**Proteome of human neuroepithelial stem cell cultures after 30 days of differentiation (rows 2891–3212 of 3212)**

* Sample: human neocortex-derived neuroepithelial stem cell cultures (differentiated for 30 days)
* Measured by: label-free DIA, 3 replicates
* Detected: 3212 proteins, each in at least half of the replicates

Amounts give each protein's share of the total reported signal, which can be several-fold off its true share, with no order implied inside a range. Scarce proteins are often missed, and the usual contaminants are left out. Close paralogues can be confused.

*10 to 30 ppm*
Aladin (AAAS); Angio-associated migratory cell protein (AAMP); Abl interactor 2 (ABI2); Peroxisomal acyl-coenzyme A oxidase 3 (ACOX3); Actin-like protein 6B (ACTL6B); 1-acyl-sn-glycerol-3-phosphate acyltransferase gamma (AGPAT3); Protein AHNAK2 (AHNAK2); RAC-alpha serine/threonine-protein kinase (AKT1); Polyunsaturated fatty acid lipoxygenase ALOX15 (ALOX15); E3 ubiquitin-protein ligase AMFR (AMFR); Ankyrin repeat domain-containing protein 13A (ANKRD13A); Anoctamin-10 (ANO10); Serine/threonine-protein kinase A-Raf (ARAF); Rho GTPase-activating protein 21 (ARHGAP21); Rho GTPase-activating protein 29 (ARHGAP29).
Rho guanine nucleotide exchange factor 7 (ARHGEF7); Arsenite methyltransferase (AS3MT); Activating signal cointegrator 1 complex subunit 1 (ASCC1); Plasma membrane calcium-transporting ATPase 3 (ATP2B3); Renin receptor (ATP6AP2); BCAS3 microtubule associated cell migration factor (BCAS3); Mitochondrial chaperone BCS1 (BCS1L); Calcium/calmodulin-dependent protein kinase type 1 (CAMK1); Calcium/calmodulin-dependent protein kinase type II subunit gamma (CAMK2G); CCN family member 2 (CCN2); Centrosomal protein of 131 kDa (CEP131); Ceramide transfer protein (CERT1); MICOS complex subunit MIC25 (CHCHD6); Chromatin target of PRMT1 protein (CHTOP); Clustered mitochondria protein homolog (CLUH).
CCR4-NOT transcription complex subunit 9 (CNOT9); Contactin-associated protein 1 (CNTNAP1); Collagen alpha-1(XI) chain (COL11A1); COMM domain-containing protein 3 (COMMD3); Catechol O-methyltransferase (COMT); 2-methoxy-6-polyprenyl-1,4-benzoquinol methylase, mitochondrial (COQ5); Oxygen-dependent coproporphyrinogen-III oxidase, mitochondrial (CPOX); CWF19-like protein 1 (CWF19L1); Cytochrome b-245 chaperone 1 (CYBC1); Plasma membrane ascorbate-dependent reductase CYBRD1 (CYBRD1); Deoxyribose-phosphate aldolase (DERA); Disco-interacting protein 2 homolog C (DIP2C); DmX-like protein 2 (DMXL2); DnaJ homolog subfamily B member 4 (DNAJB4); Probable rRNA-processing protein EBP2 (EBNA1BP2).
Very long chain fatty acid elongase 1 (ELOVL1); Epsin-2 (EPN2); ELKS/Rab6-interacting/CAST family member 1 (ERC1); 3'-5' exoribonuclease 1 (ERI1); Endoplasmic reticulum metallopeptidase 1 (ERMP1); Exonuclease 3'-5' domain-containing protein 2 (EXD2); Nuclease EXOG, mitochondrial (EXOG); Exosome complex component RRP41 (EXOSC4); Acyl-CoA (8-3)-desaturase (FADS1); Protein FAM118B (FAM118B); FK506-binding protein 15 (FKBP15); GRB2-associated-binding protein 1 (GAB1); GA-binding protein alpha chain (GABPA); Glucosamine-6-phosphate deaminase 2 (GNPDA2); Golgin subfamily A member 5 (GOLGA5).
Golgi reassembly-stacking protein 2 (GORASP2); GRIP1-associated protein 1 (GRIPAP1); Glutathione S-transferase theta-2 (GSTT2); Histidine--tRNA ligase, mitochondrial (HARS2); Histone deacetylase 3 (HDAC3); 5'-deoxynucleotidase HDDC2 (HDDC2); HEAT repeat-containing protein 1 (HEATR1); E3 ubiquitin-protein ligase HECTD3 (HECTD3); HLA class I histocompatibility antigen, C alpha chain (HLA-C); Heat shock 70 kDa protein 14 (HSPA14); Intraflagellar transport protein 43 homolog (IFT43); Importin-8 (IPO8); Ras GTPase-activating-like protein IQGAP3 (IQGAP3); Interferon regulatory factor 2-binding protein 2 (IRF2BP2); Integrin alpha-7 (ITGA7).
Integrin beta-8 (ITGB8); KN motif and ankyrin repeat domain-containing protein 2 (KANK2); BTB/POZ domain-containing protein KCTD12 (KCTD12); Uncharacterized protein KIAA1671 (KIAA1671); Laminin subunit alpha-5 (LAMA5); Lysocardiolipin acyltransferase 1 (LCLAT1); LIM and cysteine-rich domains protein 1 (LMCD1); Putative RNA-binding protein Luc7-like 1 (LUC7L); Latexin (LXN); Tyrosine-protein kinase Lyn (LYN); m-AAA protease-interacting protein 1, mitochondrial (MAIP1); Mitogen-activated protein kinase 14 (MAPK14); Mitogen-activated protein kinase 9 (MAPK9); MAP/microtubule affinity-regulating kinase 3 (MARK3); Muscleblind-like protein 3 (MBNL3).
DNA replication licensing factor MCM6 (MCM6); Mediator of DNA damage checkpoint protein 1 (MDC1); Mitofusin-1 (MFN1); Mitofusin-2 (MFN2); Mitochondrial pyruvate carrier 2 (MPC2); DNA-3-methyladenine glycosylase (MPG); Myosin phosphatase Rho-interacting protein (MPRIP); Large ribosomal subunit protein uL16m (MRPL16); Small ribosomal subunit protein uS14m (MRPS14); RNA-binding protein Musashi homolog 1 (MSI1); Phosphatidylinositol-3,5-bisphosphate 3-phosphatase MTMR6 (MTMR6); Unconventional myosin-IXb (MYO9B); Protein NDRG3 (NDRG3); NADH dehydrogenase [ubiquinone] 1 alpha subcomplex subunit 6 (NDUFA6); Serine/threonine-protein kinase Nek7 (NEK7).
Nuclear receptor 2C2-associated protein (NR2C2AP); NudC domain-containing protein 1 (NUDCD1); ADP-ribose pyrophosphatase, mitochondrial (NUDT9); Nucleoporin Nup43 (NUP43); Nucleoporin p58/p45 (NUP58); Protein odr-4 homolog (ODR4); Olfactomedin-like protein 2A (OLFML2A); OTU domain-containing protein 4 (OTUD4); Mitochondrial inner membrane protein OXA1L (OXA1L); Endoplasmic reticulum protein SC65 (P3H4); Choline-phosphate cytidylyltransferase A (PCYT1A); Protein RRP5 homolog (PDCD11); PDZ and LIM domain protein 2 (PDLIM2); Pyridoxal-dependent decarboxylase domain-containing protein 1 (PDXDC1); Putative pyridoxal-dependent decarboxylase domain-containing protein 2 (PDXDC2P).
Probable phosphoglycerate mutase 4 (PGAM4); Polyhomeotic-like protein 2 (PHC2); Type 1 phosphatidylinositol 4,5-bisphosphate 4-phosphatase (PIP4P1); Phosphatidylinositol 4-phosphate 5-kinase type-1 gamma (PIP5K1C); Serine/threonine-protein kinase N1 (PKN1); Phospholipid phosphatase 1 (PLPP1); DNA-directed RNA polymerases I, II, and III subunit RPABC1 (POLR2E); Ribonucleases P/MRP protein subunit POP1 (POP1); Neurabin-2 (PPP1R9B); Serine/threonine-protein phosphatase 2A 55 kDa regulatory subunit B delta isoform (PPP2R2D); Serine/threonine-protein phosphatase 2A 56 kDa regulatory subunit gamma isoform (PPP2R5C); Protein kinase C delta type (PRKCD); Serine/threonine-protein kinase D1 (PRKD1); Exopolyphosphatase PRUNE1 (PRUNE1); Presenilin-1 (PSEN1).
26S proteasome non-ATPase regulatory subunit 10 (PSMD10); Receptor-type tyrosine-protein phosphatase epsilon (PTPRE); Pumilio homolog 1 (PUM1); Pumilio homolog 3 (PUM3); Transcriptional activator protein Pur-alpha (PURA); Ras-related protein Rab-30 (RAB30); Ras-related C3 botulinum toxin substrate 2 (RAC2); Ankycorbin (RAI14); Ras-related protein Ral-B (RALB); Ribokinase (RBKS); RNA-binding protein 27 (RBM27); Regulation of nuclear pre-mRNA domain-containing protein 2 (RPRD2); Ribosomal protein S6 kinase alpha-2 (RPS6KA2); Ribosomal protein S6 kinase alpha-5 (RPS6KA5); Ras-related protein R-Ras2 (RRAS2).
Remodeling and spacing factor 1 (RSF1); Serine--tRNA ligase, mitochondrial (SARS2); Thialysine N-epsilon-acetyltransferase (SAT2); Myotubularin-related protein 5 (SBF1); Selenocysteine lyase (SCLY); Secernin-3 (SCRN3); Syndecan-2 (SDC2); SERPINE1 mRNA-binding protein 1 (SERBP1); Actin-histidine N-methyltransferase (SETD3); SH3 domain-binding protein 4 (SH3BP4); Signal-induced proliferation-associated 1-like protein 1 (SIPA1L1); Structural maintenance of chromosomes protein 4 (SMC4); Beta-2-syntrophin (SNTB2); Serine palmitoyltransferase 2 (SPTLC2); Serine/threonine-protein kinase 38-like (STK38L).
Surfeit locus protein 4 (SURF4); Serine/threonine-protein kinase TAO2 (TAOK2); F-box-like/WD repeat-containing protein TBL1XR1 (TBL1XR1); Testin (TES); Mitochondrial import inner membrane translocase subunit Tim13 (TIMM13); Mitochondrial import inner membrane translocase subunit Tim23 (TIMM23); Thymidine kinase 2, mitochondrial (TK2); Transmembrane protein 214 (TMEM214); Meckelin (TMEM67); Tropomodulin-2 (TMOD2); Transmembrane and ubiquitin-like domain-containing protein 1 (TMUB1); TOM1-like protein 1 (TOM1L1); E3 ubiquitin-protein ligase TRIP12 (TRIP12); CCA tRNA nucleotidyltransferase 1, mitochondrial (TRNT1); Pseudouridylate synthase TRUB1 (TRUB1).
Tetratricopeptide repeat protein 21B (TTC21B); Tetratricopeptide repeat protein 27 (TTC27); Ubiquitin-protein ligase E3C (UBE3C); E3 ubiquitin-protein ligase UBR1 (UBR1); Valine--tRNA ligase, mitochondrial (VARS2); Vacuolar protein sorting-associated protein 18 homolog (VPS18); Vacuolar protein sorting-associated protein 52 homolog (VPS52); WD repeat-containing protein 3 (WDR3); DNA repair protein XRCC4 (XRCC4); Zinc finger CCCH domain-containing protein 11A (ZC3H11A); Palmitoyltransferase ZDHHC20 (ZDHHC20).

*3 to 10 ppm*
Beta-centractin (ACTR1B); RAC-beta serine/threonine-protein kinase (AKT2); Ankyrin-3 (ANK3); AP-1 complex subunit sigma-1A (AP1S1); AP-3 complex subunit mu-2 (AP3M2); Brefeldin A-inhibited guanine nucleotide-exchange protein 1 (ARFGEF1); Damage-control phosphatase ARMT1 (ARMT1); Argininosuccinate lyase (ASL); BPTF-associated chromatin complex component 1 (BACC1); B-cell receptor-associated protein 29 (BCAP29); BRCA1-associated protein (BRAP); Integrator complex assembly factor BRAT1 (BRAT1); Bromodomain-containing protein 4 (BRD4); TATA-binding protein-associated factor 172 (BTAF1); Protein Njmu-R1 (C17orf75); Voltage-dependent calcium channel subunit alpha-2/delta-2 (CACNA2D2); Calmodulin-regulated spectrin-associated protein 2 (CAMSAP2); Coiled-coil domain-containing protein 25 (CCDC25); Vacuolar fusion protein CCZ1 homolog B (CCZ1B); Cyclin-dependent kinase 16 (CDK16).
Cyclin-dependent kinase 2 (CDK2); Putative coiled-coil-helix-coiled-coil-helix domain-containing protein CHCHD2P9, mitochondrial (CHCHD2P9); CAP-Gly domain-containing linker protein 1 (CLIP1); Lipid scramblase CLPTM1L (CLPTM1L); Conserved oligomeric Golgi complex subunit 4 (COG4); Collagen alpha-1(IV) chain (COL4A1); Cellular retinoic acid-binding protein 2 (CRABP2); Protein disulfide isomerase CRELD2 (CRELD2); RNA polymerase-associated protein CTR9 homolog (CTR9); DDB1- and CUL4-associated factor 7 (DCAF7); Probable ATP-dependent RNA helicase DDX56 (DDX56); Dehydrogenase/reductase SDR family member 13 (DHRS13); DnaJ homolog subfamily B member 12 (DNAJB12); Dynamin-3 (DNM3); Dihydropyrimidine dehydrogenase [NADP(+)] (DPYD); Endothelin receptor type B (EDNRB); Elongin-A (ELOA); Ephrin type-B receptor 1 (EPHB1); Erbin (ERBIN); Endoplasmic reticulum lectin 1 (ERLEC1).
Protein FAM50A (FAM50A); Protocadherin Fat 1 (FAT1); F-box/LRR-repeat protein 2 (FBXL2); L-fucose kinase (FCSK); Acyl-coenzyme A diphosphatase FITM2 (FITM2); Fibronectin type III domain-containing protein 3B (FNDC3B); Protein farnesyltransferase subunit beta (FNTB); FERM domain-containing protein 5 (FRMD5); Tyrosine-protein kinase Fyn (FYN); Galactokinase (GALK1); Neuronal membrane glycoprotein M6-b (GPM6B); Histone H2A type 2-B (H2AC21); Protein Hook homolog 3 (HOOK3); Huntingtin (HTT); Hyccin (HYCC1); Isochorismatase domain-containing protein 2 (ISOC2); E3 ubiquitin-protein ligase Itchy homolog (ITCH); Kinesin-like protein KIF1B (KIF1B); Importin subunit alpha-3 (KPNA4); Importin subunit alpha-7 (KPNA6).
Volume-regulated anion channel subunit LRRC8A (LRRC8A); Leucine-rich repeat flightless-interacting protein 1 (LRRFIP1); Mitogen-activated protein kinase kinase kinase kinase 5 (MAP4K5); Malignant T-cell-amplified sequence 2 (MCTS2); E3 ubiquitin-protein ligase MIB1 (MIB1); Protein MIX23 (MIX23); Large ribosomal subunit protein uL14m (MRPL14); Large ribosomal subunit protein mL48 (MRPL48); Small ribosomal subunit protein mS33 (MRPS33); Poly(A) RNA polymerase, mitochondrial (MTPAP); N-alpha-acetyltransferase 16, NatA auxiliary subunit (NAA16); Neurobeachin (NBEA); NADH dehydrogenase [ubiquinone] 1 alpha subcomplex subunit 2 (NDUFA2); 60S ribosomal export protein NMD3 (NMD3); Nucleoside diphosphate kinase, mitochondrial (NME4); RNA-binding protein Nova-1 (NOVA1); 5'-nucleotidase domain-containing protein 1 (NT5DC1); Protein numb homolog (NUMB); Numb-like protein (NUMBL); ORM1-like protein 1 (ORMDL1).
Oxysterol-binding protein-related protein 9 (OSBPL9); Protein mono-ADP-ribosyltransferase PARP4 (PARP4); Pericentrin (PCNT); 3-phosphoinositide-dependent protein kinase 1 (PDPK1); Phosphomannomutase 2 (PMM2); GDP-fucose protein O-fucosyltransferase 1 (POFUT1); Receptor-type tyrosine-protein phosphatase mu (PTPRM); Ras-related C3 botulinum toxin substrate 3 (RAC3); Ran-binding protein 6 (RANBP6); Ras-related protein Rap-2a (RAP2A); Replication protein A 32 kDa subunit (RPA2); Ribosomal protein eL42-like (RPL36AL); Small ribosomal subunit protein uS19 (RPS15); Ras-related protein R-Ras (RRAS); RNA transcription, translation and transport factor protein (RTRAF); RWD domain-containing protein 1 (RWDD1); Myotubularin-related protein 13 (SBF2); Nucleoporin SEH1 (SEH1L); Mothers against decapentaplegic homolog 1 (SMAD1); Mothers against decapentaplegic homolog 2 (SMAD2).
Small acidic protein (SMAP); SWI/SNF-related matrix-associated actin-dependent regulator of chromatin subfamily D member 1 (SMARCD1); Small nuclear ribonucleoprotein F (SNRPF); Syntaxin-binding protein 6 (STXBP6); TBC1 domain family member 10B (TBC1D10B); Transducin-like enhancer protein 3 (TLE3); Serine/threonine-protein kinase tousled-like 2 (TLK2); Transmembrane protein 263 (TMEM263); Tripartite motif-containing protein 3 (TRIM3); TSC22 domain family protein 1 (TSC22D1); Ubiquitin-conjugating enzyme E2 variant 1 (UBE2V1); Ubiquitin carboxyl-terminal hydrolase 15 (USP15); Ubiquitin carboxyl-terminal hydrolase 16 (USP16); Vesicle-associated membrane protein 2 (VAMP2); Vesicle-associated membrane protein 3 (VAMP3); Vang-like protein 1 (VANGL1); Guanine nucleotide exchange factor VAV2 (VAV2); Vacuolar protein sorting-associated protein 37A (VPS37A); Wings apart-like protein homolog (WAPL); Zinc finger MYM-type protein 4 (ZMYM4).
Zinc finger protein 346 (ZNF346).

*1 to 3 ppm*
Alpha-crystallin B chain (CRYAB); Inositol 1,4,5-trisphosphate-gated calcium channel ITPR1 (ITPR1); Junction plakoglobin (JUP); Mitogen-activated protein kinase kinase kinase kinase 3 (MAP4K3); MAP kinase-activated protein kinase 2 (MAPKAPK2); NADH dehydrogenase [ubiquinone] 1 alpha subcomplex assembly factor 3 (NDUFAF3); Phosphatidylinositol 5-phosphate 4-kinase type-2 alpha (PIP4K2A); Ras-related protein Rab-34 (RAB34); UDP-glucose:glycoprotein glucosyltransferase 2 (UGGT2).

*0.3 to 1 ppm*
Kinesin-like protein KIF27 (KIF27).